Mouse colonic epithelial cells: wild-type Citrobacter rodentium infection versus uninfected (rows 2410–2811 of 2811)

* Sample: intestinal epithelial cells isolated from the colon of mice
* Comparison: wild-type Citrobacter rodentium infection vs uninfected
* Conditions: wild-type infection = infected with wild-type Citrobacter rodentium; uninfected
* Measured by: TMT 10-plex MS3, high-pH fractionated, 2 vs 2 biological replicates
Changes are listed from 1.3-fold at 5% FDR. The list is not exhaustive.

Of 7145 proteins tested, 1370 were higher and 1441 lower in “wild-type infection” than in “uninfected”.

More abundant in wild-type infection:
Symbol	Description	Fold change	Consistent replicates
Rbbp6	E3 ubiquitin-protein ligase RBBP6	1.3-fold	2/2
Luc7l3	Luc7-like protein 3	1.3-fold	2/2
Flot2	Flotillin-2	1.3-fold	2/2
Exosc10	Exosome complex component 10	1.3-fold	2/2
Mrpl41	Large ribosomal subunit protein mL41	1.3-fold	2/2
Sh3gl1	Endophilin-A2	1.3-fold	2/2
Smg8	Nonsense-mediated mRNA decay factor SMG8	1.3-fold	2/2
Stx18	Syntaxin-18	1.3-fold	2/2
Hyou1	Hypoxia up-regulated protein 1	1.3-fold	2/2
Scp2	Sterol carrier protein 2	1.3-fold	2/2
Cttnbp2nl	CTTNBP2 N-terminal-like protein	1.3-fold	2/2
Dock11	Dedicator of cytokinesis protein 11	1.3-fold	2/2
Itih4	Inter alpha-trypsin inhibitor, heavy chain 4	1.3-fold	2/2
Acbd5	Acyl-CoA-binding domain-containing protein 5	1.3-fold	2/2
Stx12	Syntaxin-12	1.3-fold	2/2
Chd1	Chromodomain-helicase-DNA-binding protein 1	1.3-fold	2/2
Srebf2	Sterol regulatory element-binding protein 2	1.3-fold	2/2
Polr1f	DNA-directed RNA polymerase I subunit RPA43	1.3-fold	2/2
Stip1	Stress-induced-phosphoprotein 1	1.3-fold	2/2
Nup214	Nuclear pore complex protein Nup214	1.3-fold	2/2
Ppig	Peptidyl-prolyl cis-trans isomerase G	1.3-fold	2/2
Mgam	Maltase-glucoamylase	1.3-fold	2/2
Ift20	Intraflagellar transport protein 20 homolog	1.3-fold	2/2
Pin4	Peptidyl-prolyl cis-trans isomerase NIMA-interacting 4	1.3-fold	2/2
Zfand2b	AN1-type zinc finger protein 2B	1.3-fold	2/2
Stx7	Syntaxin-7	1.3-fold	2/2
Cgas	Cyclic GMP-AMP synthase	1.3-fold	2/2
Smarca5	SWI/SNF-related matrix-associated actin-dependent regulator of chromatin subfamily A member 5	1.3-fold	2/2
Rab11fip1	Rab11 family-interacting protein 1	1.3-fold	2/2
Smc6	Structural maintenance of chromosomes protein 6	1.3-fold	2/2
Cnot3	CCR4-NOT transcription complex subunit 3	1.3-fold	2/2
Mrps31	Small ribosomal subunit protein mS31	1.3-fold	2/2
Zpr1	Zinc finger protein ZPR1	1.3-fold	2/2
Sec63	Translocation protein SEC63 homolog	1.3-fold	2/2
Rpl10	60S ribosomal protein L10	1.3-fold	2/2
Cggbp1	CGG triplet repeat-binding protein 1	1.3-fold	2/2
Nelfe	Negative elongation factor E	1.3-fold	2/2
Sra1	Steroid receptor RNA activator 1	1.3-fold	2/2
Paxip1	PAX-interacting protein 1	1.3-fold	2/2
Mbd2	Methyl-CpG-binding domain protein 2	1.3-fold	2/2
Tpm3-rs7	Tropomyosin 3, related sequence 7	1.3-fold	2/2
Snap23	Synaptosomal-associated protein 23	1.3-fold	2/2
Szt2	KICSTOR complex protein SZT2	1.3-fold	2/2
Rps7	Small ribosomal subunit protein eS7	1.3-fold	2/2
Lin37	Protein lin-37 homolog	1.3-fold	2/2
Setd2	Histone-lysine N-methyltransferase SETD2	1.3-fold	2/2
Rnf213	E3 ubiquitin-protein ligase RNF213	1.3-fold	2/2
Ptcd1	Pentatricopeptide repeat-containing protein 1, mitochondrial	1.3-fold	2/2
Fam174c	Protein FAM174C	1.3-fold	2/2
LRWD1	Leucine-rich repeat and WD repeat-containing protein 1	1.3-fold	2/2
Cbx3	Cbx3 protein	1.3-fold	2/2
Q3TQI7	Splicing factor C9orf78 homolog	1.3-fold	2/2
Rcn2	Reticulocalbin-2	1.3-fold	2/2
Cilk1	Serine/threonine-protein kinase ICK	1.3-fold	2/2
Gxylt1	Glucoside xylosyltransferase 1	1.3-fold	2/2
Plch1	1-phosphatidylinositol 4,5-bisphosphate phosphodiesterase eta-1	1.3-fold	2/2
Zbed5	Zinc finger, BED type-containing 5	1.3-fold	2/2
Cdv3	Protein CDV3	1.3-fold	2/2
Mbl2	Mannose-binding protein C	1.3-fold	2/2
Rpusd4	Pseudouridylate synthase RPUSD4, mitochondrial	1.3-fold	2/2
Tgfbr2	TGF-beta receptor type-2	1.3-fold	2/2
Sptlc2	Serine palmitoyltransferase 2	1.3-fold	2/2
Adgra3	Adhesion G protein-coupled receptor A3	1.3-fold	2/2
Adam15	Disintegrin and metalloproteinase domain-containing protein 15	1.3-fold	2/2
Pgs1	CDP-diacylglycerol--glycerol-3-phosphate 3-phosphatidyltransferase	1.3-fold	2/2
Rpl27	Large ribosomal subunit protein eL27	1.3-fold	2/2
Rpl19	Large ribosomal subunit protein eL19	1.3-fold	2/2
Ddx5	Probable ATP-dependent RNA helicase DDX5	1.3-fold	2/2
Rps14	Small ribosomal subunit protein uS11	1.3-fold	2/2
Hspbp1	Hsp70-binding protein 1	1.3-fold	2/2
Fam50a	Protein FAM50A	1.3-fold	2/2
Ythdf2	YTH domain-containing family protein 2	1.3-fold	2/2
Pfdn4	Prefoldin subunit 4	1.3-fold	2/2
Gemin5	Gem-associated protein 5	1.3-fold	2/2
Poc1a	POC1 centriolar protein homolog A	1.3-fold	2/2
Zfp617	Zfp617 protein	1.3-fold	2/2
Brd9	Bromodomain-containing protein 9	1.3-fold	2/2
Rpl24	Large ribosomal subunit protein eL24	1.3-fold	2/2
Edem3	ER degradation-enhancing alpha-mannosidase-like protein 3	1.3-fold	2/2
Cdk13	Cyclin-dependent kinase 13	1.3-fold	2/2
C1qbp	Complement component 1 Q subcomponent-binding protein, mitochondrial	1.3-fold	2/2
Polr2i	DNA-directed RNA polymerase II subunit RPB9	1.3-fold	2/2
Ube2j1	Ubiquitin-conjugating enzyme E2 J1	1.3-fold	2/2
Cir1	Corepressor interacting with RBPJ 1	1.3-fold	2/2
Derl1	Derlin-1	1.3-fold	2/2
Wls	Protein wntless homolog	1.3-fold	2/2
Rps17	Small ribosomal subunit protein eS17	1.3-fold	2/2
Cstf2t	Cleavage stimulation factor subunit 2 tau variant	1.3-fold	2/2
Znf830	Zinc finger protein 830	1.3-fold	2/2
Naa30	N-alpha-acetyltransferase 30	1.3-fold	2/2
Ppfia1	Ppfia1 protein	1.3-fold	2/2
Apob	Apolipoprotein B-100	1.3-fold	2/2
Foxa2	Hepatocyte nuclear factor 3-beta	1.3-fold	2/2
Srek1	Splicing regulatory glutamine/lysine-rich protein 1	1.3-fold	2/2
Smim14	Small integral membrane protein 14	1.3-fold	2/2
Rpa1	Replication protein A subunit	1.3-fold	2/2
Set	Protein SET	1.3-fold	2/2
Lonp2	Lon protease homolog 2, peroxisomal	1.3-fold	2/2
Nrf1	Nrf1 protein	1.3-fold	2/2
Clptm1	Putative lipid scramblase CLPTM1	1.3-fold	2/2
Tex2	Testis-expressed protein 2	1.3-fold	2/2
Ythdc2	3'-5' RNA helicase YTHDC2	1.3-fold	2/2
Txn2	Thioredoxin, mitochondrial	1.3-fold	2/2
Tarbp1	tRNA (guanosine(18)-2'-O)-methyltransferase TARBP1	1.3-fold	2/2
Kin	DNA/RNA-binding protein KIN17	1.3-fold	2/2
Mga	MAX gene-associated protein	1.3-fold	2/2
Tpm3	Tropomyosin alpha-3 chain	1.3-fold	2/2
Dicer1	Endoribonuclease Dicer	1.3-fold	2/2
Nucb1	Nucleobindin-1	1.3-fold	2/2
Pla2g12a	Group XIIA secretory phospholipase A2	1.3-fold	2/2
Cers6	Ceramide synthase 6	1.3-fold	2/2
Coa8	Cytochrome c oxidase assembly factor 8	1.3-fold	2/2
Keap1	Kelch-like ECH-associated protein 1	1.3-fold	2/2
Rps13	40S ribosomal protein S13	1.3-fold	2/2
Stau1	Double-stranded RNA-binding protein Staufen homolog 1	1.3-fold	2/2
Maz	Myc-associated zinc finger protein	1.3-fold	2/2
Lsm14a	Protein LSM14 homolog A	1.3-fold	2/2
Inava	Innate immunity activator protein	1.3-fold	2/2
Lrrc8d	Volume-regulated anion channel subunit LRRC8D	1.3-fold	2/2
Cep170b	AW555464 protein	1.3-fold	2/2
Kti12	Protein KTI12 homolog	1.3-fold	2/2
B3galt6	Beta-1,3-galactosyltransferase 6	1.3-fold	2/2
Grsf1	G-rich sequence factor 1	1.3-fold	2/2
Dapk2	Death-associated protein kinase 2	1.3-fold	2/2
Map3k11	Mitogen-activated protein kinase kinase kinase 11	1.3-fold	2/2
Stx17	Syntaxin-17	1.3-fold	2/2
Clec2d	C-type lectin domain family 2 member D	1.3-fold	2/2
Rbm10	RNA-binding protein 10	1.3-fold	2/2
Fbxo11	F-box only protein 11	1.3-fold	2/2
Tent2	Poly(A) RNA polymerase GLD2	1.3-fold	2/2
Amfr	E3 ubiquitin-protein ligase AMFR	1.3-fold	2/2
Rpl9-ps6	60S ribosomal protein L9	1.3-fold	2/2
Cbx1	Chromobox protein homolog 1	1.3-fold	2/2
Ncor2	Nuclear receptor corepressor 2	1.3-fold	2/2
Rcc2	Protein RCC2	1.3-fold	2/2
Psme1	Proteasome activator complex subunit 1	1.3-fold	2/2
Sap30bp	SAP30-binding protein	1.3-fold	2/2
Scarb2	Lysosome membrane protein 2	1.3-fold	2/2
Wnk2	Non-specific serine/threonine protein kinase	1.3-fold	2/2
Tmpo	Lamina-associated polypeptide 2, isoforms alpha/zeta	1.3-fold	2/2
Pex3	Peroxisomal biogenesis factor 3	1.3-fold	2/2
Rbm33	RNA-binding protein 33	1.3-fold	2/2
Chd7	Chromodomain-helicase-DNA-binding protein 7	1.3-fold	2/2
Sf3b5	Splicing factor 3B subunit 5	1.3-fold	2/2
Chd9	Chromodomain-helicase-DNA-binding protein 9	1.3-fold	2/2
Znf318	Zinc finger protein 318	1.3-fold	2/2
Ddx55	ATP-dependent RNA helicase DDX55	1.3-fold	2/2
Shkbp1	SH3KBP1-binding protein 1	1.3-fold	2/2
Scaf4	SR-related and CTD-associated factor 4	1.3-fold	2/2
Rps15	Small ribosomal subunit protein uS19	1.3-fold	2/2
Nxpe2	NXPE family member 2	1.3-fold	2/2
Prim1	DNA primase	1.3-fold	2/2
Pole	DNA polymerase epsilon catalytic subunit A	1.3-fold	2/2
Shtn1	Shootin-1	1.3-fold	2/2
Emd	Emerin	1.3-fold	2/2
Phf3	PHD finger protein 3	1.3-fold	2/2
Pigk	GPI-anchor transamidase	1.3-fold	2/2
Hps3	Hermansky-Pudlak syndrome 3 protein homolog	1.3-fold	2/2
Cbll1	RING-type E3 ubiquitin transferase	1.3-fold	2/2
Rps4x	Small ribosomal subunit protein eS4	1.3-fold	2/2
Srsf11	Serine and arginine-rich-splicing factor 11	1.3-fold	2/2
Dop1a	Protein DOP1A	1.3-fold	2/2
Atp2a2	Sarcoplasmic/endoplasmic reticulum calcium ATPase 2	1.3-fold	2/2
Rps12	40S ribosomal protein S12	1.3-fold	2/2
Gps2	G protein pathway suppressor 2	1.3-fold	2/2
Timm8a1	Mitochondrial import inner membrane translocase subunit Tim8 A	1.3-fold	2/2

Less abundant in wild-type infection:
Gene	Description	Fold change	Consistent replicates
Ppp2r1a	Serine/threonine-protein phosphatase 2A 65 kDa regulatory subunit A alpha isoform	1.4-fold	2/2
Syk	Tyrosine-protein kinase SYK	1.4-fold	2/2
Slc23a2	Solute carrier family 23 member 2	1.4-fold	2/2
Pgk1	Phosphoglycerate kinase 1	1.4-fold	2/2
Ano10	Anoctamin-10	1.4-fold	2/2
Mtx2	Metaxin-2	1.4-fold	2/2
Dbt	Lipoamide acyltransferase component of branched-chain alpha-keto acid dehydrogenase complex, mitochondrial	1.4-fold	2/2
Chpt1	Cholinephosphotransferase 1	1.4-fold	2/2
Wbp2	WW domain-binding protein 2	1.4-fold	2/2
Ccdc8	Coiled-coil domain-containing protein 8 homolog	1.4-fold	2/2
Gstk1	Glutathione S-transferase kappa 1	1.4-fold	2/2
Stxbp3	Syntaxin-binding protein 3	1.4-fold	2/2
Osbpl5	Oxysterol-binding protein-related protein 5	1.4-fold	2/2
Tbck	TBC domain-containing protein kinase-like protein	1.4-fold	2/2
Pdlim7	PDZ and LIM domain protein 7	1.4-fold	2/2
Smug1	Single-strand selective monofunctional uracil DNA glycosylase	1.4-fold	2/2
Nhlrc3	NHL repeat-containing protein 3	1.4-fold	2/2
Wdtc1	WD and tetratricopeptide repeats protein 1	1.4-fold	2/2
Mapk14	Mitogen-activated protein kinase 14	1.4-fold	2/2
Pde4d	3',5'-cyclic-AMP phosphodiesterase 4D	1.4-fold	2/2
Zbtb8os	Protein archease	1.4-fold	2/2
Aida	Axin interactor, dorsalization-associated protein	1.4-fold	2/2
Hsd17b2	Estradiol 17-beta-dehydrogenase 2	1.4-fold	2/2
Plpbp	Pyridoxal phosphate homeostasis protein	1.4-fold	2/2
Cs	Citrate synthase, mitochondrial	1.4-fold	2/2
Ndufa10	NADH dehydrogenase [ubiquinone] 1 alpha subcomplex subunit 10, mitochondrial	1.4-fold	2/2
Irf6	Interferon regulatory factor 6	1.4-fold	2/2
Clic6	Chloride intracellular channel protein 6	1.4-fold	2/2
Capn13	Calpain-13	1.4-fold	2/2
Prkra	Interferon-inducible double-stranded RNA-dependent protein kinase activator A	1.4-fold	2/2
Snx9	Sorting nexin-9	1.4-fold	2/2
Gpi	Glucose-6-phosphate isomerase	1.4-fold	2/2
Ctps2	CTP synthase 2	1.4-fold	2/2
Bnip3	BCL2/adenovirus E1B 19 kDa protein-interacting protein 3	1.4-fold	2/2
RtcA	RNA 3'-terminal phosphate cyclase	1.4-fold	2/2
Fis1	Mitochondrial fission 1 protein	1.4-fold	2/2
Capn1	Calcium-activated neutral proteinase 1	1.4-fold	2/2
Naglu	Alpha-N-acetylglucosaminidase	1.4-fold	2/2
Vps26c	Vacuolar protein sorting-associated protein 26C	1.4-fold	2/2
Pltp	Phospholipid transfer protein	1.4-fold	2/2
Rigi	Antiviral innate immune response receptor RIG-I	1.4-fold	2/2
Eci2	Enoyl-CoA delta isomerase 2	1.4-fold	2/2
Lipa	Lysosomal acid lipase/cholesteryl ester hydrolase	1.4-fold	2/2
Ppp1r21	Protein phosphatase 1 regulatory subunit 21	1.4-fold	2/2
Mcur1	Mitochondrial calcium uniporter regulator 1	1.3-fold	2/2
Cfl1	Cofilin-1	1.3-fold	2/2
Fchsd2	F-BAR and double SH3 domains protein 2	1.3-fold	2/2
Aco1	Cytoplasmic aconitate hydratase	1.3-fold	2/2
Etfb	Electron transfer flavoprotein subunit beta	1.3-fold	2/2
Atp6v1b2	V-type proton ATPase subunit B, brain isoform	1.3-fold	2/2
Rptor	Regulatory-associated protein of mTOR	1.3-fold	2/2
Fbxl20	F-box/LRR-repeat protein 20	1.3-fold	2/2
Ces2e	Pyrethroid hydrolase Ces2e	1.3-fold	2/2
Arf6	ADP-ribosylation factor 6	1.3-fold	2/2
Tbc1d23	TBC1 domain family member 23	1.3-fold	2/2
Alad	Delta-aminolevulinic acid dehydratase	1.3-fold	2/2
Bckdhb	2-oxoisovalerate dehydrogenase subunit beta, mitochondrial	1.3-fold	2/2
Ppp3r1	Calcineurin subunit B type 1	1.3-fold	2/2
Arpc1b	Actin-related protein 2/3 complex subunit 1B	1.3-fold	2/2
Mapkapk2	MAP kinase-activated protein kinase 2	1.3-fold	2/2
Gatd1	Glutamine amidotransferase-like class 1 domain-containing protein 1	1.3-fold	2/2
Aak1	AP2-associated protein kinase 1	1.3-fold	2/2
Ugt2b34	UDP-glucuronosyltransferase	1.3-fold	2/2
Abcc1	Multidrug resistance-associated protein 1	1.3-fold	2/2
Ahcyl2	Putative adenosylhomocysteinase 3	1.3-fold	2/2
Inpp5a	Inositol polyphosphate-5-phosphatase A	1.3-fold	2/2
Bpnt1	3'(2'),5'-bisphosphate nucleotidase 1	1.3-fold	2/2
Ptp4a2	Protein tyrosine phosphatase type IVA 2	1.3-fold	2/2
Trappc9	Trafficking protein particle complex subunit 9	1.3-fold	2/2
Actr10	Actin-related protein 10	1.3-fold	2/2
Ccm2	Cerebral cavernous malformations protein 2 homolog	1.3-fold	2/2
Rep15	Rab15 effector protein	1.3-fold	2/2
Plb1	Phospholipase B1, membrane-associated	1.3-fold	2/2
Ndufs5	Complex I-15 kDa	1.3-fold	2/2
Rras2	Ras-related protein R-Ras2	1.3-fold	2/2
Wdr37	WD repeat-containing protein 37	1.3-fold	2/2
Coq9	Ubiquinone biosynthesis protein COQ9, mitochondrial	1.3-fold	2/2
Apex1	DNA repair nuclease/redox regulator APEX1	1.3-fold	2/2
Uqcrc2	Cytochrome b-c1 complex subunit 2, mitochondrial	1.3-fold	2/2
Igkv12-41	Immunoglobulin kappa chain variable 12-41	1.3-fold	2/2
Abhd2	Monoacylglycerol lipase ABHD2	1.3-fold	2/2
Eci1	Enoyl-CoA delta isomerase 1, mitochondrial	1.3-fold	2/2
Engase	Cytosolic endo-beta-N-acetylglucosaminidase	1.3-fold	2/2
Smap1	Stromal membrane-associated protein 1	1.3-fold	2/2
Tsg101	Tumor susceptibility gene 101 protein	1.3-fold	2/2
Myl9	Myosin regulatory light polypeptide 9	1.3-fold	2/2
Gstm5	Glutathione S-transferase Mu 5	1.3-fold	2/2
Apool	MICOS complex subunit Mic27	1.3-fold	2/2
Lcp1	Plastin-2	1.3-fold	2/2
Ca1	Carbonic anhydrase 1	1.3-fold	2/2
Fbxo7	F-box only protein 7	1.3-fold	2/2
Ndufb11	NADH dehydrogenase [ubiquinone] 1 beta subcomplex subunit 11, mitochondrial	1.3-fold	2/2
Mtmr12	Myotubularin-related protein 12	1.3-fold	2/2
Tsnax	Translin-associated protein X	1.3-fold	2/2
Rab5b	Ras-related protein Rab-5B	1.3-fold	2/2
Krt18	Keratin, type I cytoskeletal 18	1.3-fold	2/2
Prkaca	cAMP-dependent protein kinase catalytic subunit alpha	1.3-fold	2/2
Kif21a	Kinesin-like protein KIF21A	1.3-fold	2/2
Idnk	Probable gluconokinase	1.3-fold	2/2
Tfcp2l1	Transcription factor CP2-like protein 1	1.3-fold	2/2
Osbp	Oxysterol-binding protein 1	1.3-fold	2/2
Dpp3	Dipeptidyl peptidase 3	1.3-fold	2/2
Dlst	Dihydrolipoyllysine-residue succinyltransferase component of 2-oxoglutarate dehydrogenase complex, mitochondrial	1.3-fold	2/2
Sfxn2	Sideroflexin-2	1.3-fold	2/2
Ticam1	TIR domain-containing adapter molecule 1	1.3-fold	2/2
Map2k2	Dual-specificity mitogen-activated protein kinase kinase 2	1.3-fold	2/2
Prkar1a	cAMP-dependent protein kinase type I-alpha regulatory subunit	1.3-fold	2/2
Dusp23	Dual specificity protein phosphatase 23	1.3-fold	2/2
Uba1	Ubiquitin-like modifier-activating enzyme 1	1.3-fold	2/2
Clcn2	Chloride channel protein	1.3-fold	2/2
Gm20521	Predicted gene 20521	1.3-fold	2/2
Mpst	3-mercaptopyruvate sulfurtransferase	1.3-fold	2/2
Agap3	Arf-GAP with GTPase, ANK repeat and PH domain-containing protein 3	1.3-fold	2/2
Adh5	Alcohol dehydrogenase class-3	1.3-fold	2/2
Hs1bp3	HCLS1-binding protein 3	1.3-fold	2/2
Myh14	Myosin-14	1.3-fold	2/2
Vdr	Vitamin D3 receptor	1.3-fold	2/2
Atp5po	ATP synthase peripheral stalk subunit OSCP, mitochondrial	1.3-fold	2/2
Iba57	Iron-sulfur cluster assembly factor IBA57, mitochondrial	1.3-fold	2/2
Samm50	Sorting and assembly machinery component 50 homolog	1.3-fold	2/2
Wdr1	WD repeat-containing protein 1	1.3-fold	2/2
Aldoc	Fructose-bisphosphate aldolase C	1.3-fold	2/2
Cry2	Cryptochrome-2	1.3-fold	2/2
Serpinb5	Serpin B5	1.3-fold	2/2
Tbc1d22a	TBC1 domain family member 22A	1.3-fold	2/2
Pik3r1	Phosphatidylinositol 3-kinase regulatory subunit alpha	1.3-fold	2/2
Ppp2r2a	Serine/threonine-protein phosphatase 2A 55 kDa regulatory subunit B alpha isoform	1.3-fold	2/2
Unc45a	Protein unc-45 homolog A	1.3-fold	2/2
Hdhd3	Haloacid dehalogenase-like hydrolase domain-containing protein 3	1.3-fold	2/2
Sorbs2	Sorbin and SH3 domain-containing protein 2	1.3-fold	2/2
Hif1an	Hypoxia-inducible factor 1-alpha inhibitor	1.3-fold	2/2
Micos13	MICOS complex subunit MIC13	1.3-fold	2/2
Fam160a2	FTS and Hook-interacting protein	1.3-fold	2/2
Ppp2r5d	Serine/threonine-protein phosphatase 2A 56 kDa regulatory subunit	1.3-fold	2/2
Nos1ap	Carboxyl-terminal PDZ ligand of neuronal nitric oxide synthase protein	1.3-fold	2/2
Msra	Mitochondrial peptide methionine sulfoxide reductase	1.3-fold	2/2
Cops7a	COP9 signalosome complex subunit 7a	1.3-fold	2/2
Ndufb6	NADH dehydrogenase [ubiquinone] 1 beta subcomplex subunit 6	1.3-fold	2/2
Slc25a19	Mitochondrial thiamine pyrophosphate carrier	1.3-fold	2/2
Nfs1	Cysteine desulfurase	1.3-fold	2/2
Acot9	Acyl-coenzyme A thioesterase 9, mitochondrial	1.3-fold	2/2
Ctif	CBP80/20-dependent translation initiation factor	1.3-fold	2/2
Rnpep	Aminopeptidase B	1.3-fold	2/2
Naa10	N-alpha-acetyltransferase 10	1.3-fold	2/2
Diaph1	Protein diaphanous homolog 1	1.3-fold	2/2
Prkacb	cAMP-dependent protein kinase catalytic subunit beta	1.3-fold	2/2
Abcb10	ATP-binding cassette sub-family B member 10, mitochondrial	1.3-fold	2/2
Sphk2	Sphingosine kinase 2	1.3-fold	2/2
Prps1l3	Ribose-phosphate diphosphokinase	1.3-fold	2/2
Tom1l2	TOM1-like protein 2	1.3-fold	2/2
Sntb2	Beta-2-syntrophin	1.3-fold	2/2
Thy1	Thy-1 antigen	1.3-fold	2/2
Serpind1	Heparin cofactor 2	1.3-fold	2/2
Aldh16a1	Aldehyde dehydrogenase family 16 member A1	1.3-fold	2/2
Acot7	Cytosolic acyl coenzyme A thioester hydrolase	1.3-fold	2/2
Hsd17b10	17beta-hydroxysteroid dehydrogenase type 10/short chain L-3-hydroxyacyl-CoA dehydrogenase	1.3-fold	2/2
Fryl	FRY-like transcription coactivator	1.3-fold	2/2
Immt	MICOS complex subunit Mic60	1.3-fold	2/2
Ogdh	2-oxoglutarate dehydrogenase complex component E1	1.3-fold	2/2
Mif	Macrophage migration inhibitory factor	1.3-fold	2/2
Uqcrq	Cytochrome b-c1 complex subunit 8	1.3-fold	2/2
Bpgm	Bisphosphoglycerate mutase	1.3-fold	2/2
Ndufa13	NADH dehydrogenase [ubiquinone] 1 alpha subcomplex subunit 13	1.3-fold	2/2
Mvb12a	Multivesicular body subunit 12A	1.3-fold	2/2
Nf2	Merlin	1.3-fold	2/2
Acadsb	Short/branched chain specific acyl-CoA dehydrogenase, mitochondrial	1.3-fold	2/2
St3gal1	CMP-N-acetylneuraminate-beta-galactosamide-alpha-2,3-sialyltransferase 1	1.3-fold	2/2
Arf5	ADP-ribosylation factor 5	1.3-fold	2/2
Ccdc51	Mitochondrial potassium channel	1.3-fold	2/2
Paox	Peroxisomal N(1)-acetyl-spermine/spermidine oxidase	1.3-fold	2/2
Ppp2ca	Serine/threonine-protein phosphatase 2A catalytic subunit alpha isoform	1.3-fold	2/2
Txnl4a	Thioredoxin-like protein 4A	1.3-fold	2/2
Plp2	Proteolipid protein 2	1.3-fold	2/2
Blmh	Bleomycin hydrolase	1.3-fold	2/2
Mpc2	Mitochondrial pyruvate carrier 2	1.3-fold	2/2
Ndufc2	NADH dehydrogenase [ubiquinone] 1 subunit C2	1.3-fold	2/2
Dctn1	Dynactin subunit 1	1.3-fold	2/2
Krt7	Keratin, type II cytoskeletal 7	1.3-fold	2/2
Sun1	SUN domain-containing protein 1	1.3-fold	2/2
Coq5	2-methoxy-6-polyprenyl-1,4-benzoquinol methylase, mitochondrial	1.3-fold	2/2
Wdr13	WD repeat-containing protein 13	1.3-fold	2/2
Rnf14	E3 ubiquitin-protein ligase RNF14	1.3-fold	2/2
Herc4	Probable E3 ubiquitin-protein ligase HERC4	1.3-fold	2/2
Cyfip2	Cytoplasmic FMR1-interacting protein 2	1.3-fold	2/2
Ppcs	Phosphopantothenate--cysteine ligase	1.3-fold	2/2
Lama3	Laminin subunit alpha-3	1.3-fold	2/2
Cracr2a	EF-hand calcium-binding domain-containing protein 4B	1.3-fold	2/2
Dhx32	Putative pre-mRNA-splicing factor ATP-dependent RNA helicase DHX32	1.3-fold	2/2
Etfbkmt	Electron transfer flavoprotein beta subunit lysine methyltransferase	1.3-fold	2/2
Snx7	Sorting nexin-7	1.3-fold	2/2
Acsl3	Fatty acid CoA ligase Acsl3	1.3-fold	2/2
Wwp2	NEDD4-like E3 ubiquitin-protein ligase WWP2	1.3-fold	2/2
Col3a1	Collagen alpha-1(III) chain	1.3-fold	2/2
Tigar	Fructose-2,6-bisphosphatase TIGAR	1.3-fold	2/2
Oxr1	Oxidation resistance protein 1	1.3-fold	2/2
Irak2	Interleukin-1 receptor-associated kinase-like 2	1.3-fold	2/2
Camk2d	Calcium/calmodulin-dependent protein kinase	1.3-fold	2/2
Gmip	GEM-interacting protein	1.3-fold	2/2
Dlg3	Disks large homolog 3	1.3-fold	2/2
Bcas3	Breast carcinoma-amplified sequence 3 homolog	1.3-fold	2/2
Tecpr1	Tectonin beta-propeller repeat-containing protein 1	1.3-fold	2/2
Tuba1c	Tubulin alpha-1C chain	1.3-fold	2/2
Dennd10	DENN domain-containing protein 10	1.3-fold	2/2
Cyb5r3	NADH-cytochrome b5 reductase 3	1.3-fold	2/2
Sfrp1	Secreted frizzled-related protein 1	1.3-fold	2/2
Mboat1	Membrane-bound glycerophospholipid O-acyltransferase 1	1.3-fold	2/2
Entpd8	Ectonucleoside triphosphate diphosphohydrolase 8	1.3-fold	2/2
Abca7	ATP-binding cassette sub-family A member 7	1.3-fold	2/2
Spp2	Secreted phosphoprotein 24	1.3-fold	2/2
Agk	Acylglycerol kinase, mitochondrial	1.3-fold	2/2
Ndufa6	NADH dehydrogenase [ubiquinone] 1 alpha subcomplex subunit 6	1.3-fold	2/2
Me2	NAD-dependent malic enzyme, mitochondrial	1.3-fold	2/2
Slc25a11	Mitochondrial 2-oxoglutarate/malate carrier protein	1.3-fold	2/2
Mep1b	Meprin A subunit beta	1.3-fold	2/2
Mtrf1l	Peptide chain release factor 1-like, mitochondrial	1.3-fold	2/2
F8a1	40-kDa huntingtin-associated protein	1.3-fold	2/2
Ndufa3	NADH dehydrogenase [ubiquinone] 1 alpha subcomplex subunit 3	1.3-fold	2/2
Afg1l	AFG1-like ATPase	1.3-fold	2/2
Slc27a1	Long-chain fatty acid transport protein 1	1.3-fold	2/2
Usp53	Ubiquitin carboxyl-terminal hydrolase 53	1.3-fold	2/2
Leng9	Leukocyte receptor cluster member 9	1.3-fold	2/2
Rhot2	Mitochondrial Rho GTPase 2	1.3-fold	2/2
Bgn	Biglycan	1.3-fold	2/2
Dsp	Desmoplakin	1.3-fold	2/2
Atp2b4	Calcium-transporting ATPase	1.3-fold	2/2
Cul2	Cullin-2	1.3-fold	2/2
Ube2n	Ubiquitin-conjugating enzyme E2 N	1.3-fold	2/2
Farp1	FERM, ARHGEF and pleckstrin domain-containing protein 1	1.3-fold	2/2
Bdh1	D-beta-hydroxybutyrate dehydrogenase, mitochondrial	1.3-fold	2/2
Rmc1	Regulator of MON1-CCZ1 complex	1.3-fold	2/2
Strn3	Striatin-3	1.3-fold	2/2
Dync1li1	Cytoplasmic dynein 1 light intermediate chain 1	1.3-fold	2/2
Chn2	Chimaerin	1.3-fold	2/2
Nckap1	Nck-associated protein 1	1.3-fold	2/2
Serpinc1	Antithrombin-III	1.3-fold	2/2
Mcmbp	Mini-chromosome maintenance complex-binding protein	1.3-fold	2/2